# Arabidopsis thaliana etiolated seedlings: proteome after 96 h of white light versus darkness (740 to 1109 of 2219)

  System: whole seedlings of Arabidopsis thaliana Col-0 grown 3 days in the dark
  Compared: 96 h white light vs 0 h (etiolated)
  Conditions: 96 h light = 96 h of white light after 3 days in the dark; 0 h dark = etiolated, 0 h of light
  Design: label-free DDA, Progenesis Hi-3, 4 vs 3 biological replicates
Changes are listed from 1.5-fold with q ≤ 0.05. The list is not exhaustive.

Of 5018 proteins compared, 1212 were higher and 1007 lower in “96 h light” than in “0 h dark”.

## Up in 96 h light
gene name,protein,factor,consistent replicates
CYP28,"Peptidyl-prolyl cis-trans isomerase CYP28, chloroplastic",5.5×,4/4
GLN2,"Glutamine synthetase, chloroplastic/mitochondrial",5.5×,4/4
SHM1,"Serine hydroxymethyltransferase 1, mitochondrial",5.5×,4/4
RPL27,Large ribosomal subunit protein bL27c,5.5×,4/4
KAI2,Probable esterase KAI2,5.5×,4/4
PPD6,"PsbP domain-containing protein 6, chloroplastic",5.5×,4/4
TIC22,"Protein TIC 22, chloroplastic",5.5×,4/4
CHLP,"Geranylgeranyl diphosphate reductase, chloroplastic",5.4×,4/4
CGLD27,"Protein CONSERVED IN THE GREEN LINEAGE AND DIATOMS 27, chloroplastic",5.4×,4/4
ndhJ,"NAD(P)H-quinone oxidoreductase subunit J, chloroplastic",5.4×,4/4
LHCB4.3,"Chlorophyll a-b binding protein CP29.3, chloroplastic",5.4×,4/4
At2g03420,Uncharacterized protein At2g03420,5.4×,4/4
At3g15360,"Thioredoxin M4, chloroplastic",5.4×,4/4
ASN2,Asparagine synthetase [glutamine-hydrolyzing] 2,5.4×,4/4
ACR11,ACT domain-containing protein ACR11,5.4×,4/4
At5g35170,"Adenylate kinase 5, chloroplastic",5.4×,4/4
FKBP20-2,"Peptidyl-prolyl cis-trans isomerase FKBP20-2, chloroplastic",5.4×,4/4
UBA2A,UBP1-associated protein 2A,5.3×,4/4
ASN3,Asparagine synthetase [glutamine-hydrolyzing] 3,5.3×,4/4
CHS,Chalcone synthase,5.3×,4/4
CYP97A3,"Protein LUTEIN DEFICIENT 5, chloroplastic",5.3×,4/4
At1g33811,GDSL esterase/lipase At1g33811,5.3×,4/4
NIA2,Nitrate reductase [NADH] 2,5.3×,4/4
GET3D,"ATPase GET3D, chloroplastic",5.2×,4/4
At5g45160,Protein ROOT HAIR DEFECTIVE 3 homolog 2,5.2×,4/4
SECE1,Preprotein translocase subunit SECE1,5.2×,4/4
At4g09750,NAD(P)-binding Rossmann-fold superfamily protein,5.2×,4/4
At4g36530,AT4G36530 protein,5.2×,4/4
At2g36290,Alpha/beta-Hydrolases superfamily protein,5.2×,4/4
HSP70-7,"Heat shock 70 kDa protein 7, chloroplastic",5.2×,4/4
TL20.3,"Thylakoid lumenal protein TL20.3, chloroplastic",5.2×,4/4
At5g27560,"DUF1995 domain protein, putative (DUF1995)",5.2×,4/4
ABC1K1,"Protein ACTIVITY OF BC1 COMPLEX KINASE 1, chloroplastic",5.1×,4/4
REC2,Protein REDUCED CHLOROPLAST COVERAGE 2,5.1×,4/4
DJA6,"Chaperone protein dnaJ A6, chloroplastic",5.1×,4/4
FBA5,"Fructose-bisphosphate aldolase 5, cytosolic",5.1×,4/4
CPN60B4,"Chaperonin 60 subunit beta 4, chloroplastic",5.1×,4/4
SCPL46,Serine carboxypeptidase-like 46,5.1×,4/4
RAF1.2,"Rubisco accumulation factor 1.2, chloroplastic",5.1×,4/4
DEGP2,"Protease Do-like 2, chloroplastic",5.1×,4/4
F6'H2/F6'H1,Feruloyl CoA ortho-hydroxylase 2,5.1×,4/4
PNSL2,"Photosynthetic NDH subunit of lumenal location 2, chloroplastic",5.1×,4/4
CP31A,"31 kDa ribonucleoprotein, chloroplastic",5.1×,4/4
At3g56290,GATA-type transcription activator N-terminal domain-containing protein,5.1×,4/4
SCPL8,Serine carboxypeptidase-like 8,5×,4/4
STR4,"Rhodanese-like domain-containing protein 4, chloroplastic",5×,4/4
VTE3,"2-methyl-6-phytyl-1,4-hydroquinone methyltransferase, chloroplastic",5×,4/4
LFNR2,"Ferredoxin--NADP reductase, leaf isozyme 2, chloroplastic",5×,4/4
ELI5,Phenylacetaldehyde synthase,5×,4/4
At4g11175,"Translation initiation factor IF-1, chloroplastic",5×,4/4
PVA22,Vesicle-associated protein 2-2,5×,4/4
At1g02475,Polyketide cyclase/dehydrase and lipid transport superfamily protein,5×,4/4
PKP3,"Plastidial pyruvate kinase 3, chloroplastic",5×,4/4
NMT3,Phosphoethanolamine N-methyltransferase 3,5×,4/4
At1g54500,At1g54500/F20D21_31,5×,4/4
RPL29,Large ribosomal subunit protein uL29c,5×,4/4
IF3-2,"Translation initiation factor IF3-2, chloroplastic",4.9×,4/4
At3g24080,KRR1 family protein,4.9×,4/4
GRXS14,"Monothiol glutaredoxin-S14, chloroplastic",4.9×,4/4
RPL3A,Large ribosomal subunit protein uL3c,4.9×,4/4
RAF1.1,"Rubisco accumulation factor 1.1, chloroplastic",4.9×,4/4
PPD4,"PsbP domain-containing protein 4, chloroplastic",4.9×,4/4
BCAT4,Methionine aminotransferase BCAT4,4.9×,4/4
At2g37660,"Uncharacterized protein At2g37660, chloroplastic",4.9×,4/4
ZDS1,"Zeta-carotene desaturase, chloroplastic/chromoplastic",4.8×,4/4
AKHSDH2,"Bifunctional aspartokinase/homoserine dehydrogenase 2, chloroplastic",4.8×,4/4
GSL-OH,Probable 2-oxoacid dependent dioxygenase,4.8×,4/4
CXE5/CXE3,Probable carboxylesterase 5,4.8×,4/4
At3g26085,CAAX amino terminal protease family protein,4.8×,4/4
LHCA5,"Photosystem I chlorophyll a/b-binding protein 5, chloroplastic",4.8×,4/4
rps5,Small ribosomal subunit protein uS5c,4.8×,4/4
PAP12,"Probable plastid-lipid-associated protein 12, chloroplastic",4.8×,4/4
At5g47840,"Adenylate kinase 2, chloroplastic",4.7×,4/4
CTPA2,"Carboxyl-terminal-processing peptidase 2, chloroplastic",4.7×,4/4
SHM2,"Serine hydroxymethyltransferase 2, mitochondrial",4.7×,4/4
IMPL1,"Phosphatase IMPL1, chloroplastic",4.7×,4/4
At1g62850,Class I peptide chain release factor,4.7×,4/4
RPI3,"Probable ribose-5-phosphate isomerase 3, chloroplastic",4.7×,4/4
At1g54780,"UPF0603 protein At1g54780, chloroplastic",4.7×,4/4
CCD4,"Probable carotenoid cleavage dioxygenase 4, chloroplastic",4.6×,4/4
At3g29185,Uncharacterized protein At3g29185,4.6×,4/4
At1g72640,At1g72640,4.6×,4/4
AT3G27160.1,,4.6×,4/4
HEME1,"Uroporphyrinogen decarboxylase 1, chloroplastic",4.6×,4/4
PI4KA1,Phosphatidylinositol 4-kinase alpha 1,4.6×,4/4
SS1,"Starch synthase 1, chloroplastic/amyloplastic",4.6×,4/4
RPT2,Root phototropism protein 2,4.6×,4/4
RIBA2,"Monofunctional riboflavin biosynthesis protein RIBA 2, chloroplastic",4.5×,4/4
At3g20680,(thale cress) hypothetical protein,4.5×,4/4
ACO4,1-aminocyclopropane-1-carboxylate oxidase 4,4.5×,4/4
NADK2,"NAD kinase 2, chloroplastic",4.5×,4/4
EMB2768,"Tyrosine--tRNA ligase, chloroplastic/mitochondrial",4.5×,4/4
OVA1,"Methionine--tRNA ligase, chloroplastic/mitochondrial",4.5×,4/4
CRR6,"Protein CHLORORESPIRATORY REDUCTION 6, chloroplastic",4.5×,4/4
TOM2AH1,Tetraspanin-20,4.5×,4/4
CP33,"RNA-binding protein CP33, chloroplastic",4.5×,4/4
RPL18,Large ribosomal subunit protein uL18c,4.5×,4/4
At5g20130,(thale cress) hypothetical protein,4.5×,4/4
At1g04420,Aldo/keto reducatase family protein,4.5×,4/4
ADT3/ADT4/ADT5,"Arogenate dehydratase 3, chloroplastic",4.5×,4/4
PHOT2,Phototropin-2,4.5×,4/4
JAL11,Jacalin-related lectin 11,4.4×,4/4
KEA1,"K(+) efflux antiporter 1, chloroplastic",4.4×,4/4
PMD1,Peroxisomal and mitochondrial division factor 1,4.4×,4/4
At2g42690,Phospholipase A1-IIdelta,4.4×,4/4
CAO,"Signal recognition particle 43 kDa protein, chloroplastic",4.4×,4/4
At5g24490,30S ribosomal protein,4.4×,4/4
At4g11860,Uncharacterized protein AT4g11860,4.4×,4/4
HEMB1,"Delta-aminolevulinic acid dehydratase 1, chloroplastic",4.3×,4/4
PETs,"Polyprotein of EF-Ts, chloroplastic",4.3×,4/4
FBN5,"Fibrillin-5, chloroplastic",4.3×,4/4
At2g30170,Probable protein phosphatase 2C 26,4.3×,4/4
PRS1,"Ribose-phosphate pyrophosphokinase 1, chloroplastic",4.3×,4/4
HSP70-6,"Heat shock 70 kDa protein 6, chloroplastic",4.3×,4/4
NDC1,"Alternative NAD(P)H-ubiquinone oxidoreductase C1, chloroplastic/mitochondrial",4.3×,4/4
At1g26761,Arabinanase/levansucrase/invertase,4.3×,4/4
HP30-2,Chloroplastic import inner membrane translocase subunit HP30-2,4.3×,4/4
GSTL2,"Glutathione S-transferase L2, chloroplastic",4.3×,4/4
RPS17,Small ribosomal subunit protein uS17c,4.3×,4/4
FKBP16-3,"Peptidyl-prolyl cis-trans isomerase FKBP16-3, chloroplastic",4.3×,4/4
IMDH1,"3-isopropylmalate dehydrogenase 1, chloroplastic",4.3×,4/4
ADG2,"Glucose-1-phosphate adenylyltransferase large subunit 1, chloroplastic",4.3×,4/4
ABCI8/ABCI9,"Iron-sulfur cluster assembly SufBD family protein ABCI8, chloroplastic",4.2×,4/4
RPS16-1,Small ribosomal subunit protein bS16cy,4.2×,4/4
UGT76C2,UDP-glycosyltransferase 76C2,4.2×,4/4
RPL9,Large ribosomal subunit protein bL9c,4.2×,4/4
RPL35B/RPL35C/RPL35D,Large ribosomal subunit protein uL29y,4.2×,4/4
FTSHI4,"Probable inactive ATP-dependent zinc metalloprotease FTSHI 4, chloroplastic",4.2×,4/4
RPS1,Small ribosomal subunit protein bS1c,4.2×,4/4
HISN1A,"ATP phosphoribosyltransferase 1, chloroplastic",4.2×,4/4
rps3,Small ribosomal subunit protein uS3c,4.2×,4/4
FLU,"Protein FLUORESCENT IN BLUE LIGHT, chloroplastic",4.2×,4/4
At4g12980,Cytochrome b561 and DOMON domain-containing protein At4g12980,4.2×,4/4
PER32,Peroxidase 32,4.2×,4/4
GDH1,"Glycine cleavage system H protein 1, mitochondrial",4.2×,4/4
FTSZ2-1,"Cell division protein FtsZ homolog 2-1, chloroplastic",4.2×,4/4
HOZ,"Non-canonical heme oxygenase HOZ, chloroplastic",4.2×,4/4
At3g46630,Uncharacterized protein,4.1×,4/4
At1g62780,"Dimethylallyl, adenosine tRNA methylthiotransferase",4.1×,4/4
ASA1,"Anthranilate synthase alpha subunit 1, chloroplastic",4.1×,4/4
MAMYB,Transcription factor MAMYB,4.1×,4/4
FTRC,"Ferredoxin-thioredoxin reductase catalytic chain, chloroplastic",4.1×,4/4
IF3-4,"Translation initiation factor IF3-4, chloroplastic",4.1×,4/4
DHS1,"Phospho-2-dehydro-3-deoxyheptonate aldolase 1, chloroplastic",4.1×,4/4
At1g53420,Probable LRR receptor-like serine/threonine-protein kinase At1g53420,4.1×,4/4
OVA5,"Lysine--tRNA ligase, chloroplastic/mitochondrial",4.1×,4/4
MLP423,MLP-like protein 423,4.1×,4/4
AT1G19740.1,,4×,4/4
NTRC,NADPH-dependent thioredoxin reductase 3,4×,4/4
GDCST,"Aminomethyltransferase, mitochondrial",4×,4/4
ISPF,"2-C-methyl-D-erythritol 2,4-cyclodiphosphate synthase, chloroplastic",4×,4/4
PORC,"Protochlorophyllide reductase C, chloroplastic",4×,4/4
AMI1,Amidase 1,4×,4/4
EMB2761,"Threonine--tRNA ligase, chloroplastic/mitochondrial 2",4×,4/4
CLPD,"Chaperone protein ClpD, chloroplastic",4×,4/4
SS4,"Probable starch synthase 4, chloroplastic/amyloplastic",4×,4/4
MFP1,MAR-binding filament-like protein 1,4×,4/4
At4g01883,Coenzyme Q-binding protein COQ10 START domain-containing protein,4×,4/4
TOM2AH2,Tetraspanin-18,4×,4/4
At5g01010,Uncharacterized protein At5g01010,4×,4/4
APS1,"Glucose-1-phosphate adenylyltransferase small subunit, chloroplastic",4×,4/4
FTRA2,"Ferredoxin-thioredoxin reductase subunit A2, chloroplastic",3.9×,4/4
HOL1,Thiocyanate methyltransferase 1,3.9×,4/4
At5g03900,"Uncharacterized protein At5g03900, chloroplastic",3.9×,4/4
ISPH,"4-hydroxy-3-methylbut-2-enyl diphosphate reductase, chloroplastic",3.9×,4/4
CYP84A1,Cytochrome P450 84A1,3.9×,4/4
PTC52,"Protochlorophyllide-dependent translocon component 52, chloroplastic",3.9×,4/4
At5g27390,PsbP C-terminal domain-containing protein,3.9×,4/4
At4g33760,"Aspartate--tRNA ligase, chloroplastic/mitochondrial",3.9×,4/4
At4g21660,Spliceosome associated protein-like,3.9×,4/4
OVA7,"Serine--tRNA ligase, chloroplastic/mitochondrial",3.9×,4/4
At1g15810,Small ribosomal subunit protein uS15c,3.9×,4/4
2ODDC23.1/2ODDC23.3,Homoarginine-6-hydroxylase 2-ODD-C23.1,3.9×,4/4
EGY2,"Probable zinc metalloprotease EGY2, chloroplastic",3.9×,4/4
AT1G56050.1,,3.9×,4/4
At4g15630,CASP-like protein 1E1,3.9×,4/4
ASA2,"Anthranilate synthase alpha subunit 2, chloroplastic",3.9×,4/4
FFC,"Signal recognition particle subunit SRP54, chloroplastic",3.9×,4/4
AT1G15140.1,,3.9×,4/4
At1g56190,"Phosphoglycerate kinase 2, chloroplastic",3.9×,4/4
XK1,D-ribulose kinase,3.9×,4/4
AT5G23760.1,,3.9×,4/4
At5g46420,Uncharacterized protein At5g46420,3.8×,4/4
PNSL1,"Photosynthetic NDH subunit of lumenal location 1, chloroplastic",3.8×,4/4
SK2,"Shikimate kinase 2, chloroplastic",3.8×,4/4

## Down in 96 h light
gene,description,factor,consistent replicates
ACCT2,Acetyl-CoA acetyltransferase 2,2.8×,4/4
SPS1,Sucrose-phosphate synthase 1,2.8×,4/4
At3g10020,Plant/protein,2.8×,4/4
At1g16730,Uncharacterized protein At1g16730,2.8×,4/4
MSSP1,Monosaccharide-sensing protein 1,2.8×,4/4
TMN12,Transmembrane 9 superfamily member 12,2.8×,4/4
At5g10830,(thale cress) hypothetical protein,2.8×,4/4
CCT6A,T-complex protein 1 subunit zeta 1,2.8×,4/4
CCT6B,T-complex protein 1 subunit zeta 2,2.8×,4/4
SBTI1.1,Subtilisin-like protease SBT1.1,2.8×,4/4
PAP15,Purple acid phosphatase 15,2.8×,4/4
At3g16850,Pectin lyase-like superfamily protein,2.7×,4/4
At1g44770,At1g44770,2.7×,4/4
PER37,Peroxidase 37,2.7×,4/4
At1g14940,Bet v I/Major latex protein domain-containing protein,2.7×,4/4
AT5G14030.1,,2.7×,4/4
LUG,Transcriptional corepressor LEUNIG,2.7×,4/4
AT4G36600.1,,2.7×,4/4
HVA22B,HVA22-like protein b,2.7×,4/4
PUX11,Plant UBX domain-containing protein 11,2.7×,4/4
LRR-RLK/PBL4/PBL18/…,Probable leucine-rich repeat receptor-like serine/threonine-protein kinase At3g14840,2.7×,4/4
VDAC4,Mitochondrial outer membrane protein porin 4,2.7×,4/4
IPK2b,Inositol polyphosphate multikinase beta,2.7×,4/4
PAH2,Phosphatidate phosphatase PAH2,2.7×,4/4
LSM2,Sm-like protein LSM2,2.7×,4/4
At5g19110,Eukaryotic aspartyl protease family protein,2.7×,4/4
APA1,Aspartic proteinase A1,2.7×,4/4
ENT1,Equilibrative nucleotide transporter 1,2.7×,4/4
At1g27530,Ubiquitin-fold modifier-conjugating enzyme 1,2.7×,4/4
RPN9A,26S proteasome non-ATPase regulatory subunit 13 homolog A,2.7×,4/4
CCOAOMT1,Caffeoyl-CoA O-methyltransferase 1,2.7×,4/4
At3g18230,Uncharacterized protein At3g18230,2.7×,4/4
At2g25940,Vacuolar-processing enzyme alpha-isozyme,2.7×,4/4
At5g14240,Uncharacterized protein At5g14240,2.7×,4/4
PIMT1,Protein-L-isoaspartate O-methyltransferase 1,2.7×,4/4
At3g07090,AT3G07090 protein,2.7×,4/4
UGE1,Bifunctional UDP-glucose 4-epimerase and UDP-xylose 4-epimerase 1,2.7×,4/4
MFP2,Peroxisomal fatty acid beta-oxidation multifunctional protein MFP2,2.7×,4/4
UGT74E2,UDP-glycosyltransferase 74E2,2.6×,4/4
P4H4,Probable prolyl 4-hydroxylase 4,2.6×,4/4
RABA5C/RABA5B,Ras-related protein RABA5c,2.6×,4/4
PVA21,Vesicle-associated protein 2-1,2.6×,4/4
At1g71070,At1g71070/F23N20_6,2.6×,4/4
At3g14920,Peptide N-acetyl-beta-D-glucosaminyl asparaginase amidase A N-terminal domain-containing protein,2.6×,4/4
SIK1,Serine/threonine-protein kinase 1,2.6×,4/4
AAE5/AAE8/AAE6,"Probable acyl-activating enzyme 5, peroxisomal",2.6×,4/4
JAL36,Jacalin-related lectin 36,2.6×,4/4
At5g44380/At5g44400/FOX4,Berberine bridge enzyme-like 24,2.6×,4/4
MSR1,Protein MANNAN SYNTHESIS-RELATED 1,2.6×,4/4
RD19A,Cysteine protease RD19A,2.6×,4/4
At4g08520,Coatomer subunit zeta-3,2.6×,4/4
GC1,Golgin candidate 1,2.6×,4/4
CSY3,"Citrate synthase 3, peroxisomal",2.6×,4/4
At3g03320,ASCH domain-containing protein,2.6×,4/4
At2g23120,Expressed protein,2.6×,4/4
At5g10740,Probable protein phosphatase 2C 69,2.6×,4/4
SCPL44,Serine carboxypeptidase-like 44,2.6×,4/4
At5g52580,TBC1 domain family member 15,2.6×,4/4
CPSF160,Cleavage and polyadenylation specificity factor subunit 1,2.6×,4/4
At5g42770,(thale cress) hypothetical protein,2.6×,4/4
RH8,DEAD-box ATP-dependent RNA helicase 8,2.6×,4/4
GRXC1,Glutaredoxin-C1,2.6×,4/4
PXG2,Peroxygenase 2,2.6×,4/4
At4g29270,Acid phosphatase,2.6×,4/4
At3g56060,Glucose-methanol-choline oxidoreductase N-terminal domain-containing protein,2.6×,4/4
CYP51G1,Sterol 14-demethylase,2.6×,4/4
SAC7,Phosphoinositide phosphatase SAC7,2.6×,4/4
SEC3A,Exocyst complex component SEC3A,2.6×,4/4
At5g27430,Signal peptidase complex subunit 3B,2.6×,4/4
At1g55265,Uncharacterized protein,2.6×,4/4
AT5G57860.1,,2.5×,4/4
PP2AB2,Serine/threonine protein phosphatase 2A 55 kDa regulatory subunit B beta isoform,2.5×,4/4
PFP-BETA1,Pyrophosphate--fructose 6-phosphate 1-phosphotransferase subunit beta 1,2.5×,4/4
AGD6,Probable ADP-ribosylation factor GTPase-activating protein AGD6,2.5×,4/4
At5g23250,"Succinate--CoA ligase [ADP-forming] subunit alpha-2, mitochondrial",2.5×,4/4
CESA2/CESA6,Cellulose synthase A catalytic subunit 2 [UDP-forming],2.5×,4/4
XTH4,Xyloglucan endotransglucosylase/hydrolase protein 4,2.5×,4/4
LYK3,LysM domain receptor-like kinase 3,2.5×,4/4
At3g14220,GDSL esterase/lipase At3g14220,2.5×,4/4
EM1,Em-like protein GEA1,2.5×,4/4
At2g24280,Alpha/beta-Hydrolases superfamily protein,2.5×,4/4
GULLO5/GULLO6,L-gulonolactone oxidase 5,2.5×,4/4
LCAT3,Phospholipase A(1) LCAT3,2.5×,4/4
RTNLB1,Reticulon-like protein B1,2.5×,4/4
AT5G17910.1,,2.5×,4/4
At1g31850,Probable methyltransferase PMT20,2.5×,4/4
At2g30930,Expressed protein,2.5×,4/4
At1g74320,Probable choline kinase 2,2.5×,4/4
GSNAP,Gamma-soluble NSF attachment protein,2.5×,4/4
At2g46140,Desiccation-related protein At2g46140,2.5×,4/4
At3g01560,"Proline-rich receptor-like kinase, putative (DUF1421)",2.5×,4/4
At1g09390,GDSL esterase/lipase At1g09390,2.5×,4/4
GLCNAC1PUT2,UDP-N-acetylglucosamine diphosphorylase 2,2.5×,4/4
At4g01700,Glycoside hydrolase family 19 catalytic domain-containing protein,2.5×,4/4
AHB1,Anaerobic nitrite reductase AHB1,2.5×,4/4
At1g14220,F7A19.32 protein,2.5×,4/4
At1g53070,Lectin-like protein At1g53070,2.5×,4/4
At5g61910,DCD (Development and Cell Death) domain protein,2.5×,4/4
At4g15750,(thale cress) hypothetical protein,2.5×,4/4
PIP2-4/PIP2-8,Probable aquaporin PIP2-4,2.4×,4/4
TIM9,Mitochondrial import inner membrane translocase subunit TIM9,2.4×,4/4
DCI1,"Delta(3,5)-Delta(2,4)-dienoyl-CoA isomerase, peroxisomal",2.4×,4/4
At5g13360,Auxin-responsive GH3 family protein,2.4×,4/4
At5g13030,Selenoprotein O,2.4×,4/4
At2g45060,Alanine-tRNA ligase,2.4×,4/4
SCPL25,Serine carboxypeptidase-like 25,2.4×,4/4
At2g34700,Pollen Ole e 1 allergen and extensin family protein,2.4×,4/4
RGLG2,E3 ubiquitin-protein ligase RGLG2,2.4×,4/4
MEE23,Monolignol oxidoreductase AtBBE-like 15,2.4×,4/4
CAD1,Probable cinnamyl alcohol dehydrogenase 1,2.4×,4/4
PCK1,Phosphoenolpyruvate carboxykinase (ATP) 1,2.4×,4/4
RABA1D,Ras-related protein RABA1d,2.4×,4/4
At1g16210,Coiled-coil domain-containing protein,2.4×,4/4
RABE1C,Ras-related protein RABE1c,2.4×,4/4
ELF5A-3,Eukaryotic translation initiation factor 5A-3,2.4×,4/4
LRR1,Leucine-rich repeat protein 1,2.4×,4/4
ANN3,Annexin D3,2.4×,4/4
PER31,Peroxidase 31,2.4×,4/4
AT1G03110.1,,2.4×,4/4
UBP24,Ubiquitin carboxyl-terminal hydrolase 24,2.4×,4/4
CSE,Caffeoylshikimate esterase,2.4×,4/4
NPSN13,Novel plant SNARE 13,2.4×,4/4
FER2,"Ferritin-2, chloroplastic",2.4×,4/4
REM19,B3 domain-containing protein REM19,2.3×,4/4
AT3G53990.1,,2.3×,4/4
WAT1,Protein WALLS ARE THIN 1,2.3×,4/4
At3g01590,glucose-6-phosphate 1-epimerase,2.3×,4/4
CIA1,Protein CIA1,2.3×,4/4
RABF2A,Ras-related protein RABF2a,2.3×,4/4
At1g23440,(thale cress) hypothetical protein,2.3×,4/4
WIN2,Probable protein phosphatase 2C 59,2.3×,4/4
HPAT1,Hydroxyproline O-arabinosyltransferase 1,2.3×,4/4
At1g20430,Uncharacterized protein,2.3×,4/4
MIA40,Mitochondrial intermembrane space import and assembly protein 40 homolog,2.3×,4/4
TIL,Temperature-induced lipocalin-1,2.3×,4/4
HERK1/At5g59700/At4g39110/…,Receptor-like protein kinase HERK 1,2.3×,4/4
RUB1/RUB2/UBQ12/…,Ubiquitin-NEDD8-like protein RUB1,2.3×,4/4
RPS27AA,Ubiquitin-ribosomal protein eS31z fusion protein,2.3×,4/4
SBT1.8,Subtilisin-like protease SBT1.8,2.3×,4/4
ARD3,Acireductone dioxygenase 3,2.3×,4/4
At5g14450,GDSL esterase/lipase At5g14450,2.3×,4/4
WDL4,Protein WVD2-like 4,2.3×,4/4
AT1G34220.2,,2.3×,4/4
At5g61310,Probable cytochrome c oxidase subunit 5C-3,2.3×,4/4
PME18,Pectinesterase/pectinesterase inhibitor 18,2.3×,4/4
At4g38890,tRNA-dihydrouridine(47) synthase [NAD(P)(+)]-like,2.3×,4/4
At2g35010,"Thioredoxin O1, mitochondrial",2.3×,4/4
AT1G06850.1,,2.3×,4/4
JAL20,Jacalin-related lectin 20,2.3×,4/4
CYP18-2,Peptidyl-prolyl cis-trans isomerase CYP18-2,2.3×,4/4
ARAC4/ARAC5,Rac-like GTP-binding protein ARAC4,2.3×,4/4
At1g64390,Endoglucanase 6,2.3×,4/4
UGD1,UDP-glucose 6-dehydrogenase 1,2.3×,4/4
AUG7,AUGMIN subunit 7,2.3×,4/4
PED1,"3-ketoacyl-CoA thiolase 2, peroxisomal",2.3×,4/4
CSD2,"Superoxide dismutase [Cu-Zn] 2, chloroplastic",2.3×,4/4
SDRA,Short-chain dehydrogenase/reductase SDRA,2.3×,4/4
At2g38580,Mitochondrial ATP synthase D chain-related protein,2.3×,4/4
ECA1,"Calcium-transporting ATPase 1, endoplasmic reticulum-type",2.3×,4/4
ECA4,"Calcium-transporting ATPase 4, endoplasmic reticulum-type",2.3×,4/4
At5g61820,Stress up-regulated Nod 19 protein,2.3×,4/4
CAR10,Protein C2-DOMAIN ABA-RELATED 10,2.3×,4/4
IQD32,Protein IQ-DOMAIN 32,2.2×,4/4
At1g64330,At1g64330,2.2×,4/4
FLA9,Fasciclin-like arabinogalactan protein 9,2.2×,4/4
RGP1,UDP-arabinopyranose mutase 1,2.2×,4/4
APA2,Aspartic proteinase A2,2.2×,4/4
At4g36190,At4g36190,2.2×,4/4
VSR7,Vacuolar-sorting receptor 7,2.2×,4/4
LACS7,"Long chain acyl-CoA synthetase 7, peroxisomal",2.2×,4/4
UMK3,UMP-CMP kinase 3,2.2×,4/4
SRK2G/SRK2H,Serine/threonine-protein kinase SRK2G,2.2×,4/4
RRP6L2,Protein RRP6-like 2,2.2×,4/4
KDSB,"3-deoxy-manno-octulosonate cytidylyltransferase, mitochondrial",2.2×,4/4
SBT1.7,Subtilisin-like protease SBT1.7,2.2×,4/4
GSTT1/GSTT2/GSTT3,Glutathione S-transferase T1,2.2×,4/4
CESA3,Cellulose synthase A catalytic subunit 3 [UDP-forming],2.2×,4/4
At4g14360,Probable methyltransferase PMT3,2.2×,4/4
AT5G17070.1,,2.2×,4/4
UBA2,Ubiquitin-activating enzyme E1 2,2.2×,4/4
At1g78860,EP1-like glycoprotein 4,2.2×,4/4
RAD23D,Ubiquitin receptor RAD23d,2.2×,4/4
TIM44-2/TIM44-1,Mitochondrial import inner membrane translocase subunit TIM44-2,2.2×,4/4
PXC3,Leucine-rich repeat receptor-like tyrosine-protein kinase PXC3,2.2×,4/4
At2g33590,CRL1,2.2×,4/4